rcsB, Transcriptional regulatory protein RcsB in Escherichia coli [P0DMC7]

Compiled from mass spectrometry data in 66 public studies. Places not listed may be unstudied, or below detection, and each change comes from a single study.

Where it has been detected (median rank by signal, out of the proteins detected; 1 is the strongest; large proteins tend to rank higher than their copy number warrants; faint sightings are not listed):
biofilm	rank 410 of 2100 (2 studies, 230 to 580)
cultured cells (Escherichia coli with Escherichia virus T7)	rank 490 of 2700 (1 study)
cultured cells (Escherichia coli with Escherichia phage hildybeyeler)	rank 580 of 2400 (1 study)
cultured cells	rank 530 of 1700 (54 studies, middle half 450 to 640)
adhered cells	rank 460 of 1000 (1 study)
cultured cells (Escherichia coli with Eggerthella lenta)	rank 540 of 1300 (1 study)
SNU-C5 cells (Homo sapiens with Escherichia coli)	rank 5400 of 9100 (1 study)

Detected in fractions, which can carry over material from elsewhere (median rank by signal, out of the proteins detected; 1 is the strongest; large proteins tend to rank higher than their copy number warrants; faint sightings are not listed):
cultured cells, protein aggregates	rank 100 of 2400 (1 study)
cultured cells, membrane vesicles	rank 150 of 1500 (1 study)
cultured cells, membrane vesicles, gradient fraction 8	rank 170 of 2000 (1 study)
cultured cells, membrane vesicles, gradient fraction 10	rank 140 of 1100 (1 study)
cultured cells, membrane vesicles, gradient fraction 11	rank 220 of 1900 (1 study)
cultured cells, membrane vesicles, gradient fraction 7	rank 230 of 2000 (1 study)
cultured cells, membrane vesicles, gradient fraction 6	rank 270 of 2000 (1 study)
cultured cells, membrane vesicles, gradient fraction 5	rank 300 of 2000 (1 study)
cultured cells, membranes	rank 290 of 1600 (2 studies, 250 to 340)
cultured cells, OOPS interphase	rank 280 of 1100 (1 study)
cultured cells, membrane vesicles, gradient fraction 4	rank 410 of 2000 (1 study)
cultured cells, membrane vesicles, gradient fraction 3	rank 380 of 1600 (1 study)
cultured cells, insoluble fraction	rank 440 of 2100 (1 study)
cultured cells, soluble high molecular weight fraction	rank 420 of 1800 (1 study)
cultured cells, soluble fraction	rank 460 of 2100 (1 study)

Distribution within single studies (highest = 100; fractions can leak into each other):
fractions of cultured cells: membrane vesicles, gradient fraction 8 100, membrane vesicles 94, membrane vesicles, gradient fraction 10 82, membrane vesicles, gradient fraction 7 78, down to membrane vesicles, gradient fraction 3 47

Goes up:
90 min outgrowth vs stationary phase (0 min), in Escherichia coli K-12 cells growing in LB: 1.6-fold (n=2)
hfq deletion vs wild type, in Escherichia coli K-12 MG1655 cells grown in Gutnick minimal medium and nitrogen-starved for 24 h: 1.7-fold (n=3)
evolved K4Me1 vs K4e parental strain, in engineered formatotrophic Escherichia coli K4 strains: 2-fold (n=3)
evolved K4Me2 vs K4e parental strain, in engineered formatotrophic Escherichia coli K4 strains: 2.2-fold (n=3)
EPEC-0 infection (2 h) vs uninfected, in human SNU-C5 colorectal cancer cells: 24-fold (n=2)
EPEC-1 infection (2 h) vs uninfected, in human SNU-C5 colorectal cancer cells: 130-fold (n=2)
EPEC-2 infection (2 h) vs uninfected, in human SNU-C5 colorectal cancer cells: 110-fold (n=2)
EPEC-1 TirAA infection (2 h) vs uninfected, in human SNU-C5 colorectal cancer cells: 160-fold (n=2)

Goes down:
periplasmic hGH production (DsbA signal peptide) vs empty vector, in Escherichia coli W3110 Δrha cells carrying a rhamnose-inducible expression vector, grown in LB: 2.2-fold (n=3)
periplasmic hGH production (PhoA signal peptide) vs empty vector, in Escherichia coli W3110 Δrha cells carrying a rhamnose-inducible expression vector, grown in LB: 3.2-fold (n=3)
early stationary phase vs exponential phase, in Escherichia coli K-12 DH5α cells grown in M9LB medium: 1.5-fold (n=3)
0.5 mM IPTG vs no IPTG, phaB plasmid, in engineered E. coli strain MX203 cultures: 1.6-fold (n=3)

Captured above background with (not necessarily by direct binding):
RpoB-SPA pull-down vs untagged K12 mock pull-down, in anti-FLAG pull-downs from Escherichia coli K12 lysate with TEV elution: 2.1-fold (n=3, technical repeats)
PL5 probe enrichment vs DMSO, in probe-labelled proteins enriched from live Escherichia coli K12 ΔpdxJ cells: quantified only in PL5 (n=3)
PL6 probe enrichment vs DMSO, in probe-labelled proteins enriched from live Escherichia coli K12 ΔpdxJ cells: quantified only in PL6 (n=3)
PL8 probe enrichment vs DMSO, in probe-labelled proteins enriched from live Escherichia coli K12 ΔpdxJ cells: quantified only in PL8 (n=3)

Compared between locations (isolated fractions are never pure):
Tris/Triton X-100-soluble fraction vs Tris-soluble fraction, in Escherichia coli K-12 MG1655 cells grown in LB to early stationary phase: 2.8-fold higher (n=3)
Tris/SDS-soluble fraction vs Tris-soluble fraction, in Escherichia coli K-12 MG1655 cells grown in LB to early stationary phase: 2-fold higher (n=3)